Title: CHLRE_02g099850v5, Pyruvate dehydrogenase E1 component subunit alpha in Chlamydomonas reinhardtii

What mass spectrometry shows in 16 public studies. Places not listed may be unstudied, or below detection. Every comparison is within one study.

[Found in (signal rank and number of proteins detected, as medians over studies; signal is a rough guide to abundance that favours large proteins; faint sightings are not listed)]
* cultured cells | rank 240 of 2400 (14 studies, middle half 170 to 470)

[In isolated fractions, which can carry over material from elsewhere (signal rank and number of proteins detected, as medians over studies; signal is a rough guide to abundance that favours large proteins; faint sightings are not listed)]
* cultured cells, thylakoids | rank 660 of 2200 (1 study)

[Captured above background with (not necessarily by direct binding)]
* uL5c-HA pull-down vs untagged control, both at 25 °C, in anti-HA pull-downs of plastid ribosomes (uL5c-HA) from Chlamydomonas reinhardtii CC-1690 cells vs anti-HA pull-downs from Chlamydomonas reinhardtii CC-1690 cells without HA-tagged protein: 11-fold (n=3)
* uL5c-HA pull-down vs untagged control, both after 15 min at 40 °C, in anti-HA pull-downs of plastid ribosomes (uL5c-HA) from Chlamydomonas reinhardtii CC-1690 cells vs anti-HA pull-downs from Chlamydomonas reinhardtii CC-1690 cells without HA-tagged protein: 16-fold (n=3)
* uL5c-HA pull-down vs untagged control, both after 180 min at 40 °C, in anti-HA pull-downs of plastid ribosomes (uL5c-HA) from Chlamydomonas reinhardtii CC-1690 cells vs anti-HA pull-downs from Chlamydomonas reinhardtii CC-1690 cells without HA-tagged protein: 34-fold (n=3)